Nucleus pulposus proteins in Sdc4 knockout versus wild-type mouse tail discs under normal loading

Syndecan-4 (Sdc4) is a cell-surface heparan sulfate proteoglycan that acts as a co-receptor and mechanosensor and takes part in disc matrix turnover. Nucleus pulposus from normally loaded tail discs (Ca6/7 to Ca8/9) of Sdc4 knockout mice was compared with the same discs from wild-type mice. Each sample pooled three discs from two animals.

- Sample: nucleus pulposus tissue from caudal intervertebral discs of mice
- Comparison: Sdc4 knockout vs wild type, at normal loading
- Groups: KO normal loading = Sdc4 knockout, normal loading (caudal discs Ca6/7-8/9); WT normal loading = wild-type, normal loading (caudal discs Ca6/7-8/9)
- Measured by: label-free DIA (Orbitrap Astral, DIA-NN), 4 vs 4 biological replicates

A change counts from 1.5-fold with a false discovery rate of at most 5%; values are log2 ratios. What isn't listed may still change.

Of 4221 proteins tested, none was higher and 2 lower in “KO normal loading” than in “WT normal loading”.

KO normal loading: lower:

| gene | protein | log2 fold change | consistent replicates |
| --- | --- | --- | --- |
| Nucks1 | Nuclear ubiquitous casein and cyclin-dependent kinase substrate 1 | -2.9 | 4/4 |

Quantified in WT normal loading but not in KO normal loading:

| gene | protein | replicates detected |
| --- | --- | --- |
| Sdc4 | Syndecan-4 | 4/4 |

Syndecan-4 is not detected in knockout discs, which confirms the deletion. Nucks1, a chromatin-associated nuclear phosphoprotein, is markedly lower in knockouts, and it is also lower in knockout discs near the tail base.